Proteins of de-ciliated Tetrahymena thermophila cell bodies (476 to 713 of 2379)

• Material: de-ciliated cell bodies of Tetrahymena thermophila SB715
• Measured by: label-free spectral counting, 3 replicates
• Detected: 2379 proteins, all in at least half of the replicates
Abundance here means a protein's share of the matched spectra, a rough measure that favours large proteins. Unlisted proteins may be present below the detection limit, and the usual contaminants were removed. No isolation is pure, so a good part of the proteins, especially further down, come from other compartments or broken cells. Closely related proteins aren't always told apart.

rank	gene or accession	protein id	name	amount (%)
476	TTHERM_00066890	I7M6Y2	Peptidase C13 family protein	0.06
477	TTHERM_00621160	Q23ME3	Uncharacterized protein	0.06
478	TTHERM_00433850	Q230X4	3-hydroxyisobutyryl-CoA hydrolase, mitochondrial (EC 3.1.2.4) (3-hydroxyisobutyryl-coenzyme A hydrolase)" branched-chain amino acid catabolic process	0.06
479	TTHERM_00825190	I7LZE3	Serine/Threonine kinase domain protein	0.06
480	TTHERM_00471950	I7M6L2	Uncharacterized protein	0.059
481	TTHERM_00136060	I7M8Q0	Protein phosphatase 4 regulatory subunit 1, putative	0.059
482	AOS1	AOS1		0.059
483	IGR3	IGR3		0.059
484	MBD1	MBD1		0.059
485	TTHERM_00283230	I7M1W8	Uncharacterized protein	0.059
486	FARSA	FARSA		0.059
487	TTHERM_01093500	Q22BP5	Profilin	0.059
488	TTHERM_00849200	Q23R64	Diphosphomevalonate decarboxylase (EC 4.1.1.33) "cholesterol biosynthetic process	0.059
489	TTHERM_00979870	Q23JH0	Transmembrane protein	0.059
490	PPI21	PPI21		0.059
491	BBC118	BBC118		0.059
492	CYC16	CYC16		0.059
493	ARP3	ARP3		0.059
494	TTHERM_00713140	Q24CY7	Translationally-controlled tumor-like protein	0.058
495	APE4	APE4		0.058
496	COPB1	COPB1		0.058
497	DRH12	DRH12		0.058
498	TTHERM_00334510	I7MEN8	Geranylgeranyl transferase type-2 subunit alpha (EC 2.5.1.60) (Geranylgeranyl transferase type II subunit alpha) protein geranylgeranylation	0.058
499	TTHERM_01125140	Q22B29	Protein-serine/threonine phosphatase (EC 3.1.3.16)	0.058
500	TTHERM_00101470	Q234Q2	Uncharacterized protein	0.057
501	PSMA4	PSMA4		0.057
502	TTHERM_00158040	Q22WD0	Ran-binding protein 2, Ran-binding domain protein" intracellular transport	0.057
503	TTHERM_00723540	I7MFS0	ZPR1 zinc-finger protein	0.057
504	RPT5	RPT5		0.057
505	APG1	APG1		0.057
506	TTHERM_00758840	Q23JM1	Dual-specificity kinase domain protein	0.057
507	PSMC5	PSMC5		0.057
508	TTHERM_00721530	Q22G04	Antioxidant, AhpC/TSA family protein	0.056
509	ERF1	ERF1		0.056
510	TTHERM_00145260	I7MDT5	Galactokinase galactose metabolic process	0.056
511	VMA8	VMA8		0.056
512	TTHERM_01345800	Q229R6	Casein kinase II alpha subunit	0.056
513	MRNO36	MRNO36		0.056
514	GST59	GST59		0.056
515	TTHERM_00343500	I7M1Z0	Signal recognition particle 54 kDa protein SRP-dependent cotranslational protein targeting to membrane	0.056
516	TTHERM_00138150	I7MFA4	Acyl-CoA dehydrogenase	0.056
517	PACF1	PACF1		0.056
518	TTHERM_00703580	Q22GG5	R3H domain-containing protein	0.056
519	TTHERM_01345760	Q229S0	ADP-ribosylation factor(Arf)/Arf-like (ARL) small GTPase family protein positive regulation of microtubule polymerization	0.056
520	TTHERM_00633610	Q22WZ2	Uncharacterized protein	0.056
521	TTHERM_00690030	I7MAZ2	Ubiquitin family protein	0.055
522	TTHERM_00784430	Q231P6	F-actin-capping protein subunit beta actin cytoskeleton organization	0.055
523	TTHERM_00241740	I7MAI3	Thioredoxin glycerol ether metabolic process	0.055
524	TTHERM_00426360	Q23AC3	PX-SNARE domain protein	0.055
525	TTHERM_00628600	Q23RT8	Vacuolar ATP synthase subunit E	0.055
526	XRN1	XRN1		0.055
527	TTHERM_00144900	I7M7A9	Transmembrane protein, putative	0.055
528	TTHERM_00015980	Q22RI9	CTP:phosphoethanolamine cytidylyltransferase (EC 2.7.7.14) phosphatidylethanolamine biosynthetic process	0.055
529	TTHERM_00147520	I7MG89	Leishmanolysin family protein cell adhesion	0.055
530	PSMD12	PSMD12		0.055
531	RACK1	RACK1		0.055
532	VMA4	VMA4		0.055
533	TTHERM_00895580	Q22E69	LA motif RNA-binding domain protein	0.055
534	VPS42	VPS42		0.054
535	THB1	THB1		0.054
536	TTHERM_00653940	Q23AY3	Eukaryotic translation initiation factor 3 subunit H (eIF3h) formation of cytoplasmic translation initiation complex	0.054
537	COPS8	COPS8		0.054
538	TTHERM_00849270	Q23R57	Glutaredoxin	0.054
539	TTHERM_00471920	I7MD33	Ubiquitin carboxyl-terminal hydrolase (EC 3.4.19.12) proteasome-mediated ubiquitin-dependent protein catabolic process	0.054
540	TTHERM_00691940	I7MCP7	Dual-specificity kinase domain protein	0.054
541	RAB1C	RAB1C		0.054
542	TTHERM_00486060	I7MGH0	Kinesin motor catalytic domain protein microtubule-based movement	0.054
543	TTHERM_01276340	Q22A75	Uncharacterized protein	0.054
544	TTHERM_00344030	I7MKD2	NAD-dependent isocitrate dehydrogenase	0.054
545	CFAP52	CFAP52		0.054
546	PSMA3	PSMA3		0.054
547	TTHERM_01080400	Q22C30	Dioxygenase domain protein	0.053
548	NDC1	NDC1		0.053
549	TTHERM_00267890	I7LUQ2	Zinc finger transcription factor sma protein, putative	0.053
550	TTHERM_01099130	Q22BK0	N-acetyltransferase domain-containing protein	0.053
551	TTHERM_00137900	I7MKL8	Uncharacterized protein	0.053
552	TTHERM_00145930	I7MDU8	SIS domain protein carbohydrate derivative metabolic process	0.053
553	CDC2	CDC2		0.052
554	TTHERM_00649410	I7LT83	Uncharacterized protein	0.052
555	TTHERM_00421140	I7MD90	Tetratricopeptide repeat protein	0.052
556	DSK2	DSK2		0.052
557	TTHERM_01197030	Q23U25	F-box associated region protein	0.052
558	TTHERM_00047580	Q23DD3	Uroporphyrinogen decarboxylase (EC 4.1.1.37) protoporphyrinogen IX biosynthetic process	0.052
559	CSN1	CSN1		0.052
560	TTHERM_000028549	W7XBY2	Ribonucleoside-diphosphate reductase (EC 1.17.4.1) DNA replication	0.052
561	TTHERM_00527320	I7M4R2	Queuosine salvage protein	0.052
562	TTHERM_00035180	Q22MK2	Acetoacetate decarboxylase, putative	0.052
563	TTHERM_00138400	I7M8S5	Amidohydrolase	0.052
564	TTHERM_00335630	I7MEP0	NADH-ubiquinone oxidoreductase 24 kDa subunit	0.051
565	TTHERM_000202969	W7XKM3	Kinase domain protein, putative	0.051
566	ARCN1	ARCN1		0.051
567	TTHERM_00357080	Q22XW3	Superoxide dismutase (EC 1.15.1.1)	0.051
568	TTHERM_00530380	I7LZX3	Chromosome condensation regulator RCC1 repeat protein	0.051
569	TTHERM_00725990	Q24GJ1	Transmembrane protein, putative	0.051
570	PSMD8	PSMD8		0.051
571	TTHERM_00048950	Q23D95	Uncharacterized protein	0.051
572	VPS41	VPS41		0.051
573	TTHERM_00442270	I7LTL7	MIZ zinc finger protein	0.051
574	TTHERM_00579319	A4VD40	Importin N-terminal domain-containing protein intracellular protein transport	0.051
575	TTHERM_00659010	I7MM29	NAD/NADP octopine/nopaline dehydrogenase, alpha-helical domain protein	0.051
576	TTHERM_00402110	I7LUI5	AAA domain protein NAD biosynthesis via nicotinamide riboside salvage pathway	0.05
577	TTHERM_00011540	Q22RY4	Enoyl-(Acyl carrier) reductase	0.05
578	GST38	GST38		0.05
579	MRNO51	MRNO51		0.05
580	TTHERM_00138170	I7MKM3	AmmeMemoRadiSam system protein B	0.05
581	TTHERM_00361730	Q22PH1	Metallo-beta-lactamase family protein glutathione metabolic process	0.05
582	TTHERM_00354820	Q22Y89	VHS/GAT domain protein, putative" intracellular protein transport	0.05
583	TTHERM_00790590	Q24DS8	Plant dual-specificity MAP kinase kinase family domain protein	0.05
584	TTHERM_00658730	I7M3P1	Cyclic nucleotide-monophosphate-binding domain protein	0.05
585	PRKAR1A	PRKAR1A		0.05
586	USPfamily-1	USPfamily-1		0.05
587	TTHERM_00052130	Q23CX7	Enoyl-CoA hydratase/delta3,5-delta2,4-dienoyl-CoA isomerase	0.05
588	TTHERM_00343440	I7M1Y9	YTH domain-containing protein	0.05
589	TTHERM_01014620	Q22CX4	ABC transporter family protein	0.05
590	TTHERM_00691440	I7M666	Kelch motif protein	0.05
591	PLA1	PLA1		0.05
592	PPN1	PPN1		0.049
593	LBE1	LBE1		0.049
594	SSA4	SSA4		0.049
595	EMAP5/6-1	EMAP5/6-1		0.049
596	TTHERM_00140890	I7M790	Patatin family phospholipase lipid metabolic process	0.049
597	TTHERM_00316360	I7M2Q1	Developmentally-regulated GTP-binding protein	0.049
598	TTHERM_01099110	Q22BK2	Uncharacterized protein	0.049
599	CTH110	CTH110		0.049
600	CNPL1	CNPL1		0.049
601	TTHERM_00294700	I7LUD7	Fumarylacetoacetate hydrolase family protein	0.049
602	TTHERM_00225780	Q23C04	Adaptin amine-terminal region protein intracellular protein transport	0.049
603	TTHERM_00668060	Q23T76	Eukaryotic translation initiation factor 3 subunit L (eIF3l) formation of cytoplasmic translation initiation complex	0.049
604	CDC55	CDC55		0.049
605	TTHERM_00137990	I7LVQ8	Oxidoreductase, putative	0.048
606	TTHERM_00716020	I7MCM4	Uridine/cytidine kinase (EC 2.7.1.48) UMP salvage	0.048
607	TTHERM_00624430	Q240U0	Methionine aminopeptidase 2 (MAP 2) (MetAP 2) (EC 3.4.11.18) (Peptidase M) protein initiator methionine removal	0.048
608	UBC52	UBC52		0.048
609	UCV2	UCV2		0.048
610	UCN2	UCN2		0.048
611	TTHERM_00133570	I7M8P1	Gamma-interferon-inducible lysosomal thiol reductase	0.048
612	TTHERM_00647220	I7MB26	Spermine/spermidine synthase spermidine biosynthetic process	0.048
613	PSMB4	PSMB4		0.048
614	TTHERM_00947420	I7MCD4	Uncharacterized protein	0.047
615	TTHERM_000530399	W7XEU3	Cystatin domain protein	0.047
616	PSMB6	PSMB6		0.047
617	TTHERM_00802420	Q235F9	Kelch motif protein	0.047
618	RPA1	RPA1		0.047
619	TTHERM_00585230	I7LTB9	Uncharacterized protein	0.047
620	TTHERM_00534080	Q247W0	Alpha-1,4 glucan phosphorylase (EC 2.4.1.1)" carbohydrate metabolic process	0.047
621	TTHERM_00112820	Q22Z89	Uncharacterized protein	0.046
622	TTHERM_00794540	Q23VX7	Dihydrolipoamide acetyltransferase component of pyruvate dehydrogenase complex (EC 2.3.1.-)	0.046
623	TTHERM_00939020	Q22DP0	Insulysin, insulin-degrading enzyme	0.046
624	TTHERM_00047689	A4VE14	Myosin-like coiled-coil protein	0.046
625	TTHERM_00310900	I7ML23	Metal-dependent phosphohydrolase	0.046
626	TTHERM_00052430	Q23CU7	Pseudouridine synthase and archaeosine transglycosylase domain protein	0.046
627	TTHERM_00558500	I7MLI6	GAF domain protein, putative	0.046
628	TTHERM_00418120	Q22NY3	Transmembrane protein, putative	0.046
629	TTHERM_00302100	I7LXC9	Class I/II aminotransferase biosynthetic process	0.046
630	TTHERM_00238830	I7LXF9	Serine/threonine-protein phosphatase (EC 3.1.3.16)	0.046
631	TTHERM_00102730	Q234M5	Alanine--glyoxylate transaminase (EC 2.6.1.44) organic phosphonate catabolic process	0.046
632	TTHERM_01044370	Q22CH1	Tetratricopeptide repeat protein	0.046
633	TTHERM_00532840	Q247Y5	Ubiquitin-conjugating enzyme	0.046
634	TTHERM_00053930	I7M6U5	Calmodulin-domain kinase	0.046
635	TTHERM_00476610	I7MJR7	Uncharacterized protein	0.046
636	PSMA1	PSMA1		0.046
637	TTHERM_00106800	Q234C4	Vacuolar ATP synthase subunit E	0.046
638	TTHERM_00227210	Q23BW1	UMP-CMP kinase	0.046
639	TRM1	TRM1		0.045
640	TTHERM_00578880	I7LWQ3	Uncharacterized protein	0.045
641	TTHERM_00185200	Q22T92	Signal recognition particle receptor subunit alpha SRP-dependent cotranslational protein targeting to membrane	0.045
642	TTHERM_00145080	I7M0T4	Zinc-binding dehydrogenase family oxidoreductase	0.045
643	TTHERM_00538790	I7M713	CobQ/CobB/MinD/ParA nucleotide-binding domain protein iron-sulfur cluster assembly	0.045
644	TTHERM_00195860	Q23K48	Amine-terminal domain thiolase	0.045
645	TTHERM_00085100	Q236T8	Cysteine desulfurase (EC 2.8.1.7) [2Fe-2S] cluster assembly	0.045
646	TTHERM_00433490	Q231A8	Tim10/DDP family zinc finger protein	0.045
647	MCM7	W7XAD3	MCM7 DNA replication licensing factor MCM7 (EC 3.6.4.12) cell cycle	0.045
648	TTHERM_00418110	Q22NY4	p28 protein	0.045
649	VMA10	VMA10		0.045
650	TTHERM_00028470	Q22N27	Thioredoxin domain protein, putative	0.045
651	TTHERM_00558600	I7LWM7	Thioredoxin domain protein	0.045
652	GST24	GST24		0.045
653	SEC23	SEC23		0.044
654	TTHERM_000268279	W7X4X6	Antibiotic biosynthesis monooxygenase family protein	0.044
655	TTHERM_00589960	I7M2A9	Calmodulin-domain kinase	0.044
656	HMB2	HMB2		0.044
657	TTHERM_000157889	W7XJV6	Anaphase-promoting complex subunit 5	0.044
658	TTHERM_00041460	Q22LX1	Inosine triphosphate pyrophosphatase	0.044
659	TTHERM_00147640	I7LWA3	Signal recognition particle subunit SRP72 SRP-dependent cotranslational protein targeting to membrane	0.044
660	TTHERM_00686250	I7LXN4	Fumble protein coenzyme A biosynthetic process	0.044
661	CTH40	CTH40		0.044
662	TTHERM_00313090	Q22KH2	Oxysterol-binding protein	0.044
663	TTHERM_00927250	Q22DT5	Oxidoreductase, short chain dehydrogenase/reductase family protein	0.044
664	PPI1	PPI1		0.044
665	TTHERM_01287980	Q24BD4	Phosphonopyruvate decarboxylase organic phosphonate biosynthetic process	0.044
666	PUS1	PUS1		0.043
667	TTHERM_00377250	Q23FJ3	Adenylosuccinate lyase (ASL) (EC 4.3.2.2) (Adenylosuccinase) 'de novo' AMP biosynthetic process	0.043
668	DIS32	DIS32		0.043
669	TTHERM_00418280	Q22NW7	ATP-dependent metalloprotease FtsH	0.043
670	GST46	GST46		0.043
671	PPI5	PPI5		0.043
672	TTHERM_00459290	I7MM54	Uncharacterized protein	0.043
673	ME1/2/3	ME1/2/3		0.043
674	TTHERM_000339939	W7XC40	Ubiquitin-like Rad60 SUMO-like protein	0.043
675	TTHERM_00471060	I7M6J7	SGS domain protein	0.043
676	TTHERM_00133640	I7MF62	WD domain, G-beta repeat protein	0.043
677	TTHERM_00456800	I7MA92	VMA21-like domain protein vacuolar proton-transporting V-type ATPase complex assembly	0.043
678	TTHERM_01048130	Q24BX5	Ankyrin repeat protein	0.043
679	TTHERM_01107480	Q22BA8	Class I/II aminotransferase biosynthetic process	0.043
680	TTHERM_01344690	Q24FS1	Pseudouridine-5'-phosphate glycosidase metabolic process	0.043
681	MRNC60	MRNC60		0.043
682	TTHERM_00448720	Q239E3	Uncharacterized protein	0.043
683	TTHERM_00705050	I7M0P6	Nascent polypeptide-associated complex subunit beta	0.043
684	TTHERM_00780460	I7MMM1	GMP-PDE, delta subunit family protein	0.043
685	TTHERM_00107210	Q233Y5	Pyrroline-5-carboxylate reductase (EC 1.5.1.2) L-proline biosynthetic process	0.042
686	PCNA1	PCNA1		0.042
687	TTHERM_00850590	Q23R24	Uncharacterized protein	0.042
688	CFAP36-1	CFAP36-1		0.042
689	MCM6	MCM6		0.042
690	TTHERM_00494090	I7M9W7	PDIA6-like C-terminal thioredoxin-like domain-containing protein	0.042
691	ADF73	ADF73		0.042
692	RPE1	RPE1		0.042
693	TTHERM_00686100	I7MMJ3	Hydroxymethylglutaryl-CoA lyase (EC 4.1.3.4)	0.042
694	RPN10	RPN10		0.042
695	TTHERM_01339580	Q24HQ9	Hyaluronan/mRNA-binding family protein	0.042
696	TTHERM_00312160	Q22KR4	Uncharacterized protein	0.042
697	TTHERM_00105450	Q234F3	Dihydrolipoyllysine-residue succinyltransferase (EC 2.3.1.61) L-lysine catabolic process to acetyl-CoA via saccharopine	0.042
698	TTHERM_01367670	Q24E18	Thioredoxin	0.042
699	GST49	GST49		0.042
700	MRNO19	MRNO19		0.041
701	GST45	GST45		0.041
702	TTHERM_00300630	I7MM83	Aldo/keto reductase family oxidoreductase potassium ion transport	0.041
703	RebL1	RebL1		0.041
704	DRH24	DRH24		0.041
705	TTNB	TTNB		0.041
706	PRKACA-1	PRKACA-1		0.041
707	TTHERM_00438860	I7M8B1	Isopentenyl-diphosphate Delta-isomerase (EC 5.3.3.2) dimethylallyl diphosphate biosynthetic process	0.041
708	TTHERM_01002890	Q22D29	Mov34/MPN/PAD-1 family protein	0.041
709	TTHERM_00046970	Q23DJ4	CS domain protein	0.041
710	TTHERM_01000190	Q24HK5	Acyl-CoA synthetase (AMP-forming)/AMP-acid ligase II	0.041
711	PRKACA-2	PRKACA-2		0.041
712	TTHERM_00194270	Q23KA8	Eukaryotic translation initiation factor 3 subunit I (eIF3i) formation of cytoplasmic translation initiation complex	0.041
713	TTHERM_01207690	Q23YQ3	Phosphoenolpyruvate carboxylase carbon fixation	0.041